Title: PADG_05085 (Multifunctional fusion protein), Paracoccidioides brasiliensis

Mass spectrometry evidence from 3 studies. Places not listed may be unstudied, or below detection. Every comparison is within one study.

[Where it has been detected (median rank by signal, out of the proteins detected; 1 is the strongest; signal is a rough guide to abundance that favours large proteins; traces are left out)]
* yeast cells | #160 of 1200 (1 study)
* cultured cells | #180 of 1000 (2 studies, 54 to 300)

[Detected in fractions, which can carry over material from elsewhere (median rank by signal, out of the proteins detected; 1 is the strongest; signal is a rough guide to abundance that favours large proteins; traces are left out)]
* cultured cells, extracellular vesicles | #120 of 660 (1 study)